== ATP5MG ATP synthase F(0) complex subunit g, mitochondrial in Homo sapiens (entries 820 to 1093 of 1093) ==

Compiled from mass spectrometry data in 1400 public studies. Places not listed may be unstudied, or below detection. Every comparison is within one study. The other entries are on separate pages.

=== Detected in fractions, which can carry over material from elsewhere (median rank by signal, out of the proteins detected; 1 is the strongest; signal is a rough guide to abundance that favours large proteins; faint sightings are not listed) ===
skeletal muscle, mitochondria-enriched fraction | #130 of 1100 (1 study)
NLF cells, plasma membrane | #260 of 4300 (1 study)
SH-SY5Y cells, plasma membrane | #280 of 4600 (1 study)
NCI-H358 tumoroids, extracellular matrix extract | #210 of 2500 (1 study)
lung adenocarcinoma cell lines, membranes | #200 of 2200 (1 study)
SK-N-AS cells, plasma membrane | #280 of 4400 (1 study)
MM.1S cells, cell surface | #240 of 2900 (1 study)
BEAS-2B cells, cytoplasm | #280 of 3800 (1 study)
ARH-77 cells, cell surface | #240 of 2500 (1 study)
engineered vascular tissue, soluble extract | #430 of 8100 (1 study)
brain, extracellular matrix | #170 of 1200 (1 study)
HEK293 cells, mitochondria | #280 of 3100 (6 studies, 110 to 540)
angular gyrus, Sarkosyl-soluble fraction | #320 of 4000 (1 study)
apoptotic bodies, extracellular vesicles | #240 of 2200 (1 study)
NCI-H358 cells in decellularized lung scaffold, extracellular matrix extract (Homo sapiens with Rattus norvegicus) | #280 of 3000 (1 study)
16HBE14o- cells, microvesicles | #320 of 3800 (1 study)
liver, low-speed pellet | #310 of 3600 (1 study)
retina, RIPA buffer extract | #360 of 4600 (1 study)
blood plasma, extracellular vesicles | #290 of 2700 (2 studies, 100 to 480)
skin, amyloid fibril extract | #240 of 1900 (1 study)
iPSC-derived cardiac fibroblast matrix, decellularized extracellular matrix | #440 of 5700 (1 study)
dermal fibroblasts, extracellular matrix | #220 of 1400 (1 study)
SH-SY5Y cells, extracellular neuromelanin-like granules | #260 of 1900 (1 study)
EBV B lymphoblastoid cells, cell surface | #320 of 2700 (1 study)
cerebral cortex, microvessels | #470 of 6100 (1 study)
HT-1197 cells, amyloid fraction | #240 of 1500 (1 study)
NGP cells, plasma membrane | #480 of 5500 (1 study)
SH-SY5Y cells, cell surface | #330 of 2300 (1 study)
neuroblastoma xenograft, plasma membrane | #460 of 4300 (1 study)
KOPN-8 cells, cell surface | #330 of 2100 (1 study)
RT4 cells, amyloid fraction | #260 of 1300 (1 study)
SK-BR-3 cells, membranes | #360 of 2500 (1 study)
A549 cells, late endosomes (Homo sapiens with Influenza A virus) | #610 of 7200 (1 study)
RS4;11 cells, cell surface | #370 of 2600 (1 study)
Caco-2 cells, membranes | #380 of 2600 (1 study)
HCT116 cells, membranes | #420 of 3100 (2 studies, 210 to 620)
HEK293F cells, microsomes | #460 of 3500 (1 study)
liver, microsomes | #480 of 3800 (1 study)
frontal cortex, extracellular matrix | #240 of 900 (1 study)
engineered vascular tissue, ECM-enriched extract (guanidine) | #700 of 7800 (1 study)
NBL-S cells, plasma membrane | #570 of 4800 (1 study)
BLaER1 cells, chromatin | #580 of 4800 (1 study)
glioblastoma cells, mitochondria-associated membranes | #720 of 7500 (1 study)
fetal cortex cerebroids, soluble ECM fraction | #440 of 2800 (1 study)
cerebral cortex, synaptoneurosomes | #640 of 5400 (1 study)
DOK cells, migrasomes | #450 of 2300 (1 study)
HEK293 cells, exported nanoparticle-condensate complexes | #480 of 2500 (1 study)
NB-EBC1 cells, plasma membrane | #720 of 5000 (1 study)
middle frontal gyrus, membranes | #420 of 1700 (1 study)
kidney organoids, cellular fraction | #680 of 4100 (1 study)
IMR-90 cells, insoluble fraction | #900 of 7300 (1 study)
liver, RIPA-soluble fraction | #520 of 2200 (1 study)
U2OS cells, nucleus | #610 of 3100 (1 study)
A549 cells, early endosomes (Homo sapiens with Influenza A virus) | #950 of 7400 (1 study)
vascular smooth muscle cells, extracellular vesicles | #700 of 3900 (1 study)
KE-37 cells, centrosomes | #630 of 3000 (1 study)
PNT2 cells, membranes | #640 of 3000 (1 study)
MOLM-13 cells, mitochondria | #540 of 2100 (1 study)
fetal cortex cerebroids, insoluble extracellular matrix fraction | #600 of 2500 (1 study)
lung, soluble fraction | #580 of 2300 (1 study)
pancreatic stellate cells, cell surface | #510 of 1800 (1 study)
HEK293F cells, cytosol | #650 of 2900 (1 study)
trophectoderm stem cells, nanovesicles | #560 of 2100 (1 study)
MRC-5 cells, membranes | #660 of 2800 (1 study)
U2OS cells, chromatin | #760 of 3600 (2 studies, 560 to 960)
retina, lysis buffer extract | #840 of 4400 (1 study)
hippocampus, RIPA buffer extract | #830 of 4200 (1 study)
SEM cells, cell surface | #630 of 2400 (1 study)
virions (Zaire ebolavirus with Homo sapiens) | #750 of 3300 (1 study)
LAPC-4 cells, extracellular vesicles | #1000 of 5600 (1 study)
16HBE14o- cells, microvesicles (Homo sapiens with Mycobacteroides abscessus) | #930 of 4500 (1 study)
HCT116 cells, nucleus | #770 of 3100 (2 studies, 760 to 780)
rhabdomyosarcoma cells, membranes | #930 of 4500 (1 study)
BV-173 cells, cell surface | #700 of 2500 (1 study)
HAP1 cells, nucleus | #690 of 2400 (1 study)
SUP-B15 cells, cell surface | #690 of 2300 (1 study)
pancreatic cancer cell lines, nucleus | #760 of 2800 (1 study)
REH cells, cell surface | #680 of 2300 (1 study)
virions (Human betaherpesvirus 5 with Homo sapiens) | #770 of 2800 (1 study)
MDA-MB-231 cells, nucleus | #1000 of 4600 (1 study)
kidney organoids, extracellular matrix | #890 of 3500 (1 study)
angular gyrus, sarkosyl-insoluble fraction | #1300 of 7500 (1 study)
foreskin fibroblasts, nucleus | #1000 of 4500 (1 study)
white matter, extracellular vesicles | #900 of 3500 (1 study)
SH-SY5Y cells, mitochondria | #830 of 3000 (1 study)
spinal cord, synaptoneurosomes | #1200 of 5500 (1 study)
retinal pigment epithelium, mitochondria-enriched fraction | #1000 of 4100 (1 study)
myoblasts, membranes | #900 of 3000 (1 study)
iPSC-derived motor neurons, synaptosomes | #950 of 3300 (1 study)
metastatic melanoma tissue, extracellular vesicles | #1300 of 6000 (1 study)
HEK293 cells, soluble fraction | #1200 of 4300 (1 study)
fibroblasts, organelles | #1900 of 6700 (1 study)

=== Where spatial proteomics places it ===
mitochondrion | U2OS cells, Flp-In 293 cells, MRC-5 cells, fibroblasts, HFFF2 cells, HEK293 cells, THP-1 cells, iNeurons, iPSC-CMs, A549 cells

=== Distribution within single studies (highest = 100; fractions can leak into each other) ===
cortical neurons 100, induced pluripotent stem cells 51, neural progenitor cells 34
hepatocytes 100, Kupffer cells 51, hepatic stellate cells 24, liver sinusoidal endothelial cells 11
EBV B lymphoblastoid cells cell surface 100, KOPN-8 cells cell surface 93, RS4;11 cells cell surface 85, SEM cells cell surface 45, down to TOM-1 cells cell surface 29
HL-60 cells 100, Kasumi-1 cells 79, MOLM-13 cells 69, ME-1 cells 63, down to SET-2 cells 29
SK-MEL-1 cells 100, RPMI-7951 cells 65, SH-4 cells 59, A375 cells 58, down to G-361 cells 45
TT cells 100, KYSE-270 cells 48, SU.86.86 cells 27, COR-L24 cells 19
NUGC cells 100, MKN cells 43, HFE cells 36
fractions of trophectoderm stem cells: nanovesicles 100, whole 15
AsPC-1 cells 100, MIA PaCa-2 cells 89, Panc 10.05 cells 78, HPAC cells 53, down to PANC-1 cells 36
NBL-S cells 100, SH-SY5Y cells 87, NLF cells 29
OVSAHO cells 100, A2780 cells 73, SK-OV-3 cells 68, CaOV3 cells 65, down to ES-2 cells 39
MCF10A cells 100, BT-549 cells 33, MDA-MB-231 cells 21
fractions of MDA-MB-231 cells: motile vesicles 100, blebbisomes 79, large extracellular vesicles 39, small extracellular vesicles 1

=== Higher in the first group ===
PeS-9 (4 µM, 4 h) vs DMSO vehicle [human 22Rv1 prostate cancer cells]: 1.6x (n=3)
PeS-9 (4 µM, 48 h) vs DMSO vehicle [human 22Rv1 prostate cancer cells]: 1.9x (n=3)
osteogenic induction for 14 days vs growth medium (day 0), mock control cells [human ASC/TERT1 adipose-derived mesenchymal stem cells carrying an empty vector]: 2.4x (n=3)
osteogenic induction for 14 days vs growth medium (day 0), control shRNA cells [human ASC/TERT1 adipose-derived mesenchymal stem cells carrying a control shRNA vector]: 2.9x (n=3)
adipogenic differentiation (14 days) vs undifferentiated [human bone marrow-derived mesenchymal stromal cells expanded in culture]: 2.3x (n=5)
50 µM morphine (24 h) vs untreated [extracellular vesicles released by primary human brain microvascular endothelial cells grown in culture]: 3x (n=3)
100 µM morphine (24 h) vs untreated [extracellular vesicles released by primary human brain microvascular endothelial cells grown in culture]: 3.1x (n=3)
neurons vs neural progenitor cells [cortical neurons differentiated from human induced pluripotent stem cells vs neural progenitor cells differentiated from human induced pluripotent stem cells]: 2.7x (n=6)
cortical organoids (IDMA medium) vs undifferentiated iPSCs [10-week cortical organoids differentiated from human induced pluripotent stem cells vs human induced pluripotent stem cells (UCLiOO017-A-1 line)]: 2.2x (n=3)
cortical organoids (BrainPhys medium) vs undifferentiated iPSCs [10-week cortical organoids differentiated from human induced pluripotent stem cells vs human induced pluripotent stem cells (UCLiOO017-A-1 line)]: 3.4x (n=3)
rosiglitazone vs solvent control [adipocytes differentiated in culture from stromal vascular fraction cells of human subcutaneous adipose tissue]: 3x (n=7)
Barrett's esophagus vs normal esophagus [esophageal biopsies from humans]: 1.7x (n=5)
MFN2-FLAG re-expression vs MFN2 knockout [human HEK293 cells]: 1.9x (n=5)
MG132 vs DMSO in cysteine-free medium [human HEK293T cells]: 3.2x (n=4)
high-dose deoxynivalenol vs DMSO vehicle [differentiated human HepaRG hepatocyte-like cells]: 1.6x (n=4)
HCMV infection (72 h) vs mock, in ZAP knockout cells [human HFF-1 foreskin fibroblasts]: 1.5x (n=4)
narciclasine (24 h) vs DMSO [human HMC3 microglial cells]: 1.5x (n=3)
Torin2 (24 h) vs DMSO [human HMC3 microglial cells]: 1.5x (n=3)
RSL3 vs vehicle (DMSO) [human HT-1080 fibrosarcoma cells]: 1.5x (n=3)
replicative senescent vs proliferative, both ATP-supplemented [NP-40-insoluble fraction of human IMR90 lung fibroblasts]: 1.7x (n=4)
Inflachromene (5 days) vs untreated [proliferative early-passage human IMR90 lung fibroblasts]: 2.3x (n=3)
induced hepatocytes vs iPSCs, both control [induced hepatocytes differentiated from human iPSCs in culture vs human induced pluripotent stem cells]: 1.9x (n=5)
Ngn2-induced neurons (18 days) vs hiPSCs [human hiPSC-derived Ngn2-induced neurons vs human hiPSCs]: 3.1x (n=2)
Torin vs untreated, in quintuple ER-phagy receptor knockout [day-12 induced neurons derived from human H9 embryonic stem cells]: 1.4x (n=3)
9 days of differentiation vs undifferentiated iPSCs [human iPSC-derived NGN2-induced glial-free excitatory neurons (igNeurons) differentiated from iPSCs]: 2.4x (n=3)
day 21 vs day 15 of differentiation [human iPSC-derived NGN2-induced glial-free excitatory neurons (igNeurons) differentiated from iPSCs]: 1.5x (n=3)
day 40 neurons vs undifferentiated iPSCs [human iPSC-derived NGN2-induced glial-free excitatory neurons (igNeurons) differentiated from iPSCs]: 4.4x (n=3)
day 7 of neuronal induction vs undifferentiated iPSCs [human iPSC-derived cells carrying doxycycline-inducible NGN2, cultured feeder-free]: 1.9x (n=3)
day 14 of neuronal induction vs undifferentiated iPSCs [human iPSC-derived cells carrying doxycycline-inducible NGN2, cultured feeder-free]: 2.1x (n=3)
day 60 vs day 5 of maturation, wild type [human iPSC-derived cardiomyocytes]: 7.4x (n=3)
day 60 vs day 5 of maturation, cTnC D65A mutant [human iPSC-derived cardiomyocytes]: 8.5x (n=3)
day 7 of neuronal differentiation vs undifferentiated iPSCs [human KOLF2.1J iPSCs differentiated into neurons in culture]: 2.2x (n=5)
day 10 of neuronal differentiation vs undifferentiated iPSCs [human KOLF2.1J iPSCs differentiated into neurons in culture]: 2.3x (n=5)
day 14 of neuronal differentiation vs undifferentiated iPSCs [human KOLF2.1J iPSCs differentiated into neurons in culture]: 2.6x (n=5)
day 21 of neuronal differentiation vs undifferentiated iPSCs [human KOLF2.1J iPSCs differentiated into neurons in culture]: 2.6x (n=5)
day 28 of neuronal differentiation vs undifferentiated iPSCs [human KOLF2.1J iPSCs differentiated into neurons in culture]: 2.5x (n=5)
day 5 vs day 0 of doxycycline-induced NGN3 differentiation [human NGN3-inducible iPSC-derived neurons (NGN3m line) differentiated in culture]: 1.8x (n=3)
apical-out suspension culture vs Matrigel culture, both in differentiation medium for 6 days [human jejunal enteroids derived from adult stem cells]: 1.8x (n=4)
differentiation day 2 (48 h) vs proliferating myoblasts (day -1) [immortalized human KM155C25 skeletal muscle satellite cells]: 1.4x (n=3)
differentiation day 3 (72 h) vs proliferating myoblasts (day -1) [immortalized human KM155C25 skeletal muscle satellite cells]: 1.5x (n=3)
differentiation day 4 (96 h) vs proliferating myoblasts (day -1) [immortalized human KM155C25 skeletal muscle satellite cells]: 1.5x (n=3)
MALAT1 knockdown vs negative control [human LM3 hepatocellular carcinoma cells]: 1.5x (n=3)
M1 macrophages vs monocytes [monocyte-derived myeloid cells from healthy human blood donors vs monocytes from healthy human blood donors]: 1.9x (n=3)
co-culture with neural progenitor cells vs spheroids alone [human MCF-7 breast cancer cells FACS-sorted from 3D spheroids]: 1.7x (n=4)
tamoxifen-resistant (TAMR) vs parental, both serum-starved and unstimulated [human MCF7 breast cancer cells]: 1.7x (n=3)
CPYPP (10 µM, 24 h) vs untreated [human MDA-MB-435 cells]: 1.5x (n=2)
formalin-fixed paraffin-embedded vs fresh frozen preservation [WHO grade I meningioma tumour tissue from patients]: 2.5x (n=8)
PMA (96 h) vs untreated [human MO3.13 oligodendroglial cell line]: 2.3x (n=3)
day 10 vs day 1 of differentiation, with IGF1 [primary human myotubes differentiated in culture from skeletal muscle myoblasts in serum-free medium]: 1.8x (n=4)
IFN-γ (24 h) vs no IFN-γ, both with PTP4A1 siRNA [human NCI-H1944 lung adenocarcinoma cells]: 1.6x (n=3)
IFN-γ (48 h) vs no IFN-γ, both with PTP4A1 siRNA [human NCI-H1944 lung adenocarcinoma cells]: 1.4x (n=3)
RMC-7977 (168 h) vs DMSO [human PANC-1 pancreatic cancer cells]: 1.7x (n=3)
5 uM brequinar (24 h) vs DMSO [human PaTu-8988T pancreatic cancer cells]: 1.4x (n=3)
day 18 vs day 0 of neuronal induction, 2D culture [human ReNcell neural stem cells differentiated into neurons]: 1.7x (n=2)
day 8 vs day 0 of neuronal induction, 3D culture [human ReNcell neural stem cells differentiated into neurons]: 1.6x (n=2)
FT671 vs DMSO, undifferentiated [human SH-SY5Y neuroblastoma cells]: 1.9x (n=3)
differentiation for 10 days vs undifferentiated, wild type [human SH-SY5Y neuroblastoma cells]: 1.6x (n=3)
long-term endurance training vs untrained, in men [vastus lateralis skeletal muscle of adult men]: 1.3x (n=9)
long-term endurance training vs untrained, in women [vastus lateralis skeletal muscle of adult women]: 1.4x (n=8)
2 days after wounding vs 1 day after wounding [full-thickness skin biopsies from leg wounds of healthy older adults]: 1.4x (n=14)
7 days after wounding vs 1 day after wounding [full-thickness skin biopsies from leg wounds of healthy older adults]: 1.3x (n=14)
FB23-2 (8 µM, 24 h) vs DMSO [patient-derived SU-DIPGXIII diffuse midline glioma cells]: 2x (n=3)
Semliki Forest virus infection vs mock [human THP-1 cells]: 1.5x (n=4)
MVA infection (12 h) vs mock-infected (12 h) [PMA-differentiated human THP-1 macrophages]: 1.3x (n=2)
2-bromopalmitate vs DMSO vehicle [PMA-differentiated human THP-1 macrophages stimulated with LPS and IFNγ for 3 h]: 3.1x (n=3)
PMA-differentiated M0 macrophages vs undifferentiated THP-1 monocytes [PMA-differentiated human THP-1 macrophages vs human THP-1 cells]: 2.5x (n=3)

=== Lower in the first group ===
PTGES3 CRISPRi knockdown vs control sgRNA [human 22Rv1 prostate cancer cells expressing CRISPRi]: 1.5x (n=3)
TGS1 knockdown vs control shRNA [human acute myeloid leukaemia cells]: 2.1x (n=3)
BT-549 triple-negative breast cancer cells vs non-tumorigenic MCF-10A cells [human BT-549 breast cancer cells vs human MCF-10A breast epithelial cells]: 3x (n=9)
RS-35d (20 µM, 24 h) vs DMSO vehicle [human BxPC-3 pancreatic ductal adenocarcinoma cells]: 2.2x (n=3)
SARS-CoV-2 infection (24 h) vs mock [human Calu-3 cells]: 1.3x (n=3)
hESC-macrophage engraftment vs no macrophages, day 3 [engineered cardiac microtissues from human embryonic stem cell-derived cardiomyocytes and fibroblasts]: 2x (n=7)
colorectal cancer tumor vs adjacent normal tissue [colon tissue from colorectal cancer patients]: 1.6x (n=45)
USP18 knockout vs wild type, both treated with IFN [human HAP1 cells]: 1.5x (n=3)
IFNα2a vs untreated, in USP18 knockout [human HAP1 cells]: 1.5x (n=3)
Barth syndrome vs non-failing donors [left ventricular heart tissue of humans]: 2.3x (n=13)
MFN2 knockout vs wild type [human HEK293 cells]: 1.7x (n=5)
ATP5F1B knockout vs wild type [human HEK293 cells]: 11x (n=3)
ATPAF1, ATPAF2 and FMC1 triple knockout vs wild type [mitoplasts from human HEK293 cells]: 5.2x (n=2)
LYSET knockout vs wild type [lysosomes purified from human HEK293T cells]: 2x (n=3)
HNF4A DNA-binding domain deletion vs wild type, at day 9 [hepatic progenitor cells (day 9 of differentiation) derived from human embryonic stem cells]: 1.7x (n=4)
HNF4A DNA-binding domain deletion vs wild type, at day 16 [immature hepatocytes (day 16 of differentiation) derived from human embryonic stem cells]: 2.2x (n=4)
25 µM mitragynine (24 h) vs DMSO vehicle [human HT-29 colorectal adenocarcinoma cells]: 2.8x (n=5)
50 µM mitragynine (24 h) vs DMSO vehicle [human HT-29 colorectal adenocarcinoma cells]: 2.4x (n=5)
day 1 vs day 0 of neuronal differentiation [H9 human embryonic stem cells differentiating into induced neurons by NGN2 induction]: 1.7x (n=2)
day 2 vs day 0 of neuronal differentiation [H9 human embryonic stem cells differentiating into induced neurons by NGN2 induction]: 1.7x (n=2)
day 4 vs day 0 of neuronal differentiation [H9 human embryonic stem cells differentiating into induced neurons by NGN2 induction]: 1.6x (n=2)
day 6 vs day 0 of neuronal differentiation [H9 human embryonic stem cells differentiating into induced neurons by NGN2 induction]: 1.6x (n=2)
day 12 vs day 0 of neuronal differentiation [H9 human embryonic stem cells differentiating into induced neurons by NGN2 induction]: 1.3x (n=2)
iPSC 201B7 vs parental dermal fibroblasts [human induced pluripotent stem cells 201B7 vs human dermal fibroblasts HDF1388 in culture]: 2.1x (n=3)
passage 0 vs day 17 of differentiation [human induced pluripotent stem cells differentiated into keratinocytes in culture]: 1.6x (n=5)
chronic BRAF-inhibitor resistant vs parental, both DMSO-treated [human K029A melanoma cells]: 1.5x (n=3)
T-cell-mediated rejection vs stable graft function control [formalin-fixed paraffin-embedded kidney transplant biopsies from patients]: 2.7x (n=5, technical repeats)
polyomavirus BK nephropathy vs stable graft function control [formalin-fixed paraffin-embedded kidney transplant biopsies from patients]: 2.6x (n=5, technical repeats)
day 34 vs day 22 of differentiation [kidney organoids differentiated from human induced pluripotent stem cells]: 1.5x (n=3)
hepatocellular carcinoma tumor vs adjacent non-tumor tissue [liver tissue from patients with hepatocellular carcinoma]: 2.1x (n=124)
lymphocyte-rich hepatocellular carcinoma vs adjacent normal tissue [formalin-fixed paraffin-embedded liver tissue from patients with hepatocellular carcinoma]: 1.7x (n=13)
severe alcohol-related hepatitis vs healthy liver [RIPA-soluble protein fraction of human liver tissue]: 1.9x (n=11)
CL1-5 cell line vs CL1-0 cell line [membrane proteins from human lung adenocarcinoma cell lines]: 2.4x (n=3)
TGF-β1 (10 days) vs untreated [human MCF10A cells]: 1.5x (n=2)
TR-57 (150 nM, 48 h) vs DMSO vehicle [human MDA-MB-231 triple-negative breast cancer cells]: 2.3x (n=11)
MDA-MB-231 triple-negative breast cancer cells vs non-tumorigenic MCF-10A cells [human MDA-MB-231 breast cancer cells vs human MCF-10A breast epithelial cells]: 4.8x (n=9)
48 h after enzymatic dissociation vs undissociated monolayer [human induced pluripotent stem cell-derived retinal pigment epithelium monolayers]: 1.5x (n=3)
FLCN knockout vs FLCN wild-type [human RPTEC/TERT1 renal proximal tubular epithelial cells]: 1.6x (n=3)
CTCF degradation by IAA (48 h) vs untreated [human SEM B-cell acute lymphoblastic leukemia cells carrying an auxin-inducible degron on CTCF]: 1.5x (n=3)
periprosthetic joint infection vs non-infectious arthroplasty failure [sonicate fluid from arthroplasty components removed at revision surgery from people]: 1.6x (n=24)
reconditioning with whole blood vs decellularized [tissue-engineered human veins]: 1.5x (n=15)

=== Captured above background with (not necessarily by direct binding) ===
HA-SARS-CoV-2 NSP6 pull-down vs control pull-down [anti-HA pull-downs from human A549 cells expressing HA-tagged viral proteins]: 5.7x (n=4)
TMEM126A-Flag pull-down vs wild-type control, digitonin [anti-FLAG pull-downs from human cultured cells]: 2.6x (n=3)
PHB2-BirA*-Flag pull-down vs BirA*-Flag alone [streptavidin pull-downs from human cultured cells expressing BirA*-Flag fusions]: 3.1x (n=3)
NDUFA9 pull-down vs mitochondrial-targeted control, empty vector, DMSO [streptavidin pull-downs of mitochondrial fractions from human cultured cells expressing TurboID (BF) fusions]: 2x (n=3)
ATP5A pull-down vs mitochondrial-targeted control, empty vector, DMSO [streptavidin pull-downs of mitochondrial fractions from human cultured cells expressing TurboID (BF) fusions]: 5.9x (n=3)
BirA*-GR pull-down vs BirA* alone, both vehicle-treated [BioID streptavidin pull-downs of BirA*-GR from human Flp-In T-REx 293 cells vs streptavidin pull-downs of BirA* control from human Flp-In T-REx 293 cells]: 11x (n=2)
anti-PP1 pull-down vs control IgG, mock-infected, 96 h [co-immunoprecipitates from human foreskin fibroblasts (HFF)]: quantified only in PP1 mock 96 h (n=3)
wild-type envelope pull-down vs control pull-down [anti-FLAG pull-downs from human HaCaT keratinocytes expressing FLAG-tagged dengue virus envelope protein]: 9.6x (n=3)
E273T envelope pull-down vs control pull-down [anti-FLAG pull-downs from human HaCaT keratinocytes expressing FLAG-tagged dengue virus envelope protein]: 9.6x (n=3)
wild-type Sec61b pull-down with ER stress-inducing drug vs control pull-down [Sec61b pull-downs from human HEK293 cells]: 3.5x (n=2)
SH-SZT2 pull-down (starved) vs SH-GFP pull-down [anti-Strep pull-downs from human HEK293 Flp-In T-REx cells inducibly expressing SH-tagged bait]: 14x (n=6)
ATP5MG-tFT pull-down vs ILE-Deg-tFT pull-down [GFP-Trap pull-downs from human HEK293 Flp-In T-REx cells]: 13x (n=4)
ATP5MG-tFT pull-down vs pull-down from cells without fusion protein [GFP-Trap pull-downs from human HEK293 Flp-In T-REx cells]: 13x (n=4)
wild-type GATAD1 pull-down vs non-induced control [anti-FLAG pull-downs from human Flp-In T-REx HEK-293 cells expressing BirA-FLAG-GATAD1]: 2.1x (n=3)
SLC6A8 wild-type pull-down vs GFP alone [Strep-Tactin pull-downs from human HEK293 Jump-In cells expressing Strep-HA tagged bait]: 9.5x (n=2)
GFP-MGF360-21R pull-down vs GFP alone [anti-GFP pull-downs from human HEK293 cells infected with ASFV]: 3.2x (n=3)
EGFP-MAST1 truncation mast27 pull-down vs EGFP alone [GFP-Trap pull-downs from human HEK293 cells overexpressing EGFP-tagged constructs]: 14x (n=3)
EGFP-MAST1 truncation mast116 pull-down vs EGFP alone [GFP-Trap pull-downs from human HEK293 cells overexpressing EGFP-tagged constructs]: 14x (n=3)
EGFP-MAST1 truncation mast168 pull-down vs EGFP alone [GFP-Trap pull-downs from human HEK293 cells overexpressing EGFP-tagged constructs]: 16x (n=3)
hydroxylamine-treated (S-palmitoylated protein enrichment) vs no hydroxylamine control [acyl-biotin exchange streptavidin pull-downs from human HEK293 cells]: quantified only in hydroxylamine (n=4)
HA-CCDC127 pull-down vs mock, both in FAM136A knockout cells [anti-HA immunoprecipitates from human HEK293 Flp-In T-REx FAM136A knockout cells grown on glucose]: 2.1x (n=4)
FAM134C homodimer pull-down vs Venus fragments alone [anti-GFP pull-downs from human HEK293T cells transiently expressing split-Venus fragments]: 2.1x (n=3)
TTC30A wild type pull-down vs RAF1 control pull-down [Strep-Tactin pull-downs from human HEK293T cells transiently transfected with Strep/FLAG-tagged bait]: 2.9x (n=6)
induced MC089-FLAG pull-down vs empty vector pull-down [anti-FLAG pull-downs from human HEK293T cells]: quantified only in MC089 induced (n=4)
AIFM1-HA pull-down vs mock [anti-HA pull-downs from human HEK293T AIFM1 knockout cells]: quantified only in AIFM1-HA (n=4)
Flag-p62 pull-down vs empty vector pull-down [anti-Flag pull-downs from human HEK293T cells]: 6.2x (n=3)
AFG3L2-His pull-down vs cells without His-tagged bait [anti-His pull-downs from human HEK293T Flp-In T-REx cells after DSP cross-linking and digitonin lysis]: 5.8x (n=4)
AFG3L2 E408Q-His pull-down vs cells without His-tagged bait [anti-His pull-downs from human HEK293T Flp-In T-REx cells after DSP cross-linking and digitonin lysis]: 4.7x (n=4)
wild-type envelope pull-down vs control pull-down [anti-FLAG pull-downs from human Huh7 cells expressing FLAG-tagged dengue virus envelope protein]: 16x (n=3)
E273T envelope pull-down vs control pull-down [anti-FLAG pull-downs from human Huh7 cells expressing FLAG-tagged dengue virus envelope protein]: 14x (n=3)
STAT1-TurboID vs TurboID-GFP, no IFN-α2 [streptavidin pull-downs of biotinylated proteins from human MRC-5/hTERT lung fibroblasts expressing TurboID fusions]: 2.1x (n=3)
STAT1-TurboID vs TurboID-GFP, both with IFN-α2 for 120 min [streptavidin pull-downs of biotinylated proteins from human MRC-5/hTERT lung fibroblasts expressing TurboID fusions]: 2.1x (n=3)
surface-biotinylated capture vs control capture, hypoxia [streptavidin pull-downs from patient-derived glioblastoma culture U3017MG]: quantified only in Surface hypoxia (n=3)
probe 12 pull-down vs DMSO [streptavidin pull-downs from human RAMOS cells labelled in cells with an alkyne probe]: quantified only in acrylamide probe 12 (n=3)
OB-b3 probe vs parent compound OB-b alone [streptavidin-type (NeutrAvidin) enrichment of probe-labelled proteins from human SJSA-1 cells]: quantified only in probe (n=4)
Env BioID vs negative control [BioID proximity-labelled proteins from human T-REx HEK293 cells]: 10x (n=4)
NS4B BioID vs negative control [BioID proximity-labelled proteins from human T-REx HEK293 cells]: 9x (n=4)
GFP-VPS4a pull-down vs GFP control pull-down [anti-GFP pull-downs from human U2OS cells]: quantified only in VPS4a bait (n=3)

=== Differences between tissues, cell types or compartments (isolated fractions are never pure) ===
late vs early endosomes, infected without amphotericin B [Homo sapiens A549 cells]: 1.7x higher (n=3)
density fraction 4 (endo-lysosomal-enriched EVs) vs fraction 1 (plasma membrane-enriched EVs) [extracellular vesicles isolated by density gradient from postmortem brain tissue of individuals with Alzheimer's disease]: 2.2x higher (n=8)
density fraction 7 (mitochondria-enriched EVs) vs fraction 4 (endo-lysosomal-enriched EVs) [extracellular vesicles isolated by density gradient from postmortem brain tissue of individuals with Alzheimer's disease]: 13x higher (n=8)
density fraction 8 vs fraction 1 [extracellular vesicles isolated by density gradient from postmortem brain tissue of individuals with Alzheimer's disease]: 54x higher (n=5)
membrane/organelle fraction vs cytosol, resting cells [Homo sapiens CD4+ T cells]: 4.6x higher (n=3)
nucleus vs cytoplasm in mock-infected cells [Homo sapiens cultured cells]: 10x lower (n=4)
nuclear vs cytoplasmic fraction, mock-infected [Homo sapiens foreskin fibroblasts]: 5.8x lower (n=3)
microsomes vs cell lysate [human HEK293T cells expressing cleavable epitope-tagged SEC61b]: 1.5x lower (n=3)
hepatic stellate cells vs hepatocytes [Homo sapiens]: 3.4x lower (n=3)
HepG2 cells vs PH5CH hepatocytes [Homo sapiens]: 1.8x higher (n=3)
KURAMOCHI vs OVSAHO cells [Homo sapiens]: 2.2x lower (n=6)
liver sinusoidal endothelial cells vs hepatocytes [Homo sapiens]: 8.8x lower (n=3)
MoVes vs small EVs [extracellular vesicles from human MDA-MB-231 breast cancer cells]: 82x higher (n=3)
nucleus vs whole cell input [human neural stem cells]: 1.5x lower (n=4)
hSYN1::dTomato+ neurons vs SOX2::EGFP+ progenitors at day 40 [Homo sapiens]: 1.7x higher (n=3)
hSYN1::dTomato+ neurons vs SOX2::EGFP+ progenitors at day 60 [Homo sapiens]: 1.4x higher (n=3)
hSYN1::dTomato+ neurons vs SOX2::EGFP+ progenitors at day 90 [Homo sapiens]: 1.5x higher (n=3)
PC3 vs 22RV1 cells, both vehicle controls in full medium [Homo sapiens]: 7.7x lower (n=2)
type II vs type I fibers, before training [Homo sapiens skeletal muscle]: 1.6x lower (n=12)
type II vs type I fibers, before training [Homo sapiens skeletal muscle]: 1.7x lower (n=12)
type 2 vs type 1 fibres, before training [Homo sapiens]: 3.1x lower (n=4)
white matter vs cortex in control brain [laser-microdissected formalin-fixed post-mortem human brain tissue]: 2.3x lower (n=3)

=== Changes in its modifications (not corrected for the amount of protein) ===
K24 acetylation (O75964): MS-275 (3 µM, 24 h) vs untreated [human HAP1 cells]: 1.5x higher (n=3)